Title: Znf24 Zinc finger protein 24, Mus musculus

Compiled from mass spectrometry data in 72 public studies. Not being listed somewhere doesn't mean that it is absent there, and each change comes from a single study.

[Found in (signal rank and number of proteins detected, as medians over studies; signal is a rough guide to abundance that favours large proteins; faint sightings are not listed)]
* bone marrow inflammatory monocytes — #1800 of 6700 (1 study)
* spinal cord stem cell cultures — #1500 of 4900 (1 study)
* E0771 cells — #2700 of 6000 (1 study)
* B cells — #3100 of 7500 (1 study)
* microglia — #3100 of 7000 (3 studies, 2200 to 5700)
* retinal progenitor cells — #2700 of 4700 (1 study)
* somites — #3400 of 7500 (1 study)
* anterior presomitic mesoderm — #3500 of 7500 (1 study)
* induced regulatory T cells — #2500 of 3800 (1 study)
* embryonic cerebral cortex — #3200 of 6200 (2 studies, 1600 to 4700)
* retina — #3100 of 6100 (5 studies, 1700 to 3700)
* blood progenitor cells — #3700 of 8300 (1 study)
* posterior presomitic mesoderm — #3500 of 7400 (1 study)
* CD4+ T cells — #3800 of 7400 (3 studies, 3200 to 5000)
* head — #3400 of 5800 (1 study)
* immortalized bone marrow-derived macrophages — #3200 of 5100 (1 study)
* neocortex — #3300 of 5100 (1 study)
* embryo — #3500 of 5700 (1 study)
* naive CD4+ T cells — #3100 of 4500 (1 study)
* pancreatic epithelial cells — #3400 of 5400 (1 study)
* neural retina — #3700 of 6200 (2 studies, 3500 to 4000)
* neural progenitor cells — #3700 of 6300 (1 study)
* NIH-3T3 cells — #4000 of 6800 (1 study)
* IMG microglial cells — #4300 of 7800 (2 studies, 2900 to 5700)
* Th2 cells — #4200 of 7100 (1 study)
* CD8 T cells — #4100 of 6700 (5 studies, 1000 to 5100)
* embryo head — #4300 of 7400 (1 study)
* embryonic stem cells — #4400 of 7200 (3 studies, 3000 to 4900)
* glomeruli — #5200 of 9700 (1 study)
* cytotoxic T cells — #4100 of 6000 (1 study)
* ovary — #4400 of 6900 (2 studies, 4000 to 4800)
* T cells — #4200 of 6100 (1 study)
* brain — #5500 of 9900 (1 study)
* liver — #5200 of 8500 (2 studies, 3300 to 7000)
* thymus — #5100 of 8000 (1 study)
* neuroblastoma tumor — #5300 of 8200 (2 studies, 4200 to 6300)
* kidney — #5400 of 8700 (2 studies, 4300 to 6400)
* embryonic fibroblasts — #5100 of 7600 (2 studies, 4100 to 6200)

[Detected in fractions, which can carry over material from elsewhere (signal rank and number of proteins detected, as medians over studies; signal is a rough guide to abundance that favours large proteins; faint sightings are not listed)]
* embryonic stem cells, nucleus — #1800 of 6700 (1 study)

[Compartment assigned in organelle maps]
* nucleus — liver

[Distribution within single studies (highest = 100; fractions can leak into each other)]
* microglia 100, BV-2 cells 1
* fractions of neural stem cells: nucleus 100, whole 37, cytosol 30

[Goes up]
* DSS colitis day 10 vs healthy, in decellularized extracellular matrix of colon from mice: 1.8-fold (n=5)
* 96 h vs 0 h, in mouse embryonic stem cell-derived gastruloids: 1.7-fold (n=3)
* 120 h vs 0 h, in mouse embryonic stem cell-derived gastruloids: 1.5-fold (n=3)
* zygotene vs leptotene spermatocytes, in sorted male germ cells from mouse testis: 1.5-fold (n=3)
* early pachytene vs zygotene spermatocytes, in sorted male germ cells from mouse testis: 1.7-fold (n=3)

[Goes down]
* anti-CD40 (40 h) vs naive, in B cells purified from lymph nodes of adult C57BL/6 mice: 1.7-fold (n=3)
* Compound 27 Elovl1 inhibitor (7 days) vs vehicle, in membrane fraction of bone marrow cells from INR leukemic mice co-cultured with bone marrow endothelial cells: quantified only in 7 d vehicle (n=3)
* LPS (10 ng/ml, 24 h) vs untreated, in bone marrow-derived macrophages differentiated in vitro with M-CSF from C57BL/6J mice: 1.9-fold (n=4)
* C. rodentium-attached vs non-attached cells, wild-type infection at 6 dpi, in EpCAM+ colonic epithelial cells sorted from distal colon of C57BL/6 mice: 1.6-fold (n=3)
* Ctu1 knockout vs control, both with 50 nM rapamycin, in mouse EPP2 pancreatic cancer cells with doxycycline-induced Cas9: 1.6-fold (n=5)
* Elp3 knockout vs control, both with 50 nM rapamycin, in mouse EPP2 pancreatic cancer cells with doxycycline-induced Cas9: 1.8-fold (n=5)
* 50 nM rapamycin (40 h) vs DMSO in Ctu1 knockout cells, in mouse EPP2 pancreatic cancer cells with doxycycline-induced Cas9: 1.7-fold (n=5)
* 50 nM rapamycin (40 h) vs DMSO in Elp3 knockout cells, in mouse EPP2 pancreatic cancer cells with doxycycline-induced Cas9: 1.6-fold (n=5)
* 4 weeks vs 1 week of age, in kidney of C57BL/6J mice: 2-fold (n=10)
* beta-cell Vps41 knockout vs floxed control, in pancreatic islets of female mice: 2.7-fold (n=3)

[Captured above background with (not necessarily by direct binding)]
* HA-IKZF1 wild-type pull-down vs control cells pull-down, in anti-HA pull-downs from mouse B3 pre-B cells: 21-fold (n=3)
* Mta2-GFP pull-down vs untagged control pull-down, both after Mbd3 deletion, in anti-GFP pull-downs from nuclear extracts of mouse E14 embryonic stem cells: quantified only in Mta2 bait Mbd3 deleted (n=3, technical repeats)
* Mta3-FLAG pull-down vs untagged control pull-down, in anti-FLAG pull-downs from nuclear extracts of mouse E14 embryonic stem cells: quantified only in Mta3 bait (n=3, technical repeats)
* CBX1 reader-BASU pull-down vs nuclear BASU alone, in streptavidin pull-downs of nuclear lysates from mouse embryonic stem cells expressing BASU-tagged constructs: 2.3-fold (n=4)
* TELS1-V5-GFP induced pull-down vs uninduced control pull-down, in GFP-trap pull-downs from mouse embryonic stem cells carrying inducible TELS1-V5-GFP: 1000-fold (n=2)
* HA-ZKSCAN3 pull-down vs GFP-expressing cells, in anti-HA pull-downs from mouse embryonic stem cells: quantified only in HA-ZKSCAN3 (n=3)
* KLF5 antibody pull-down vs IgG control, in anti-KLF5 and control IgG immunoprecipitations from mouse E14 embryonic stem cells: quantified only in ESC KLF5 (n=3)
* double-stranded ISD vs single-stranded ISD DNA, in nucleic acid affinity pull-downs from lysates of mouse RAW 264.7 macrophages: quantified only in dsISD DNA (n=4)
* KLF5 antibody pull-down vs IgG control, in anti-KLF5 and control IgG immunoprecipitations from mouse trophoblast stem cells: quantified only in TSC KLF5 (n=3)

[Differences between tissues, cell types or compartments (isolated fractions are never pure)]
* nucleus vs whole cell input, in mouse neural stem cells: 2.6-fold higher (n=4)
* nucleus vs cytosol, in mouse neural stem cells: 3.3-fold higher (n=4)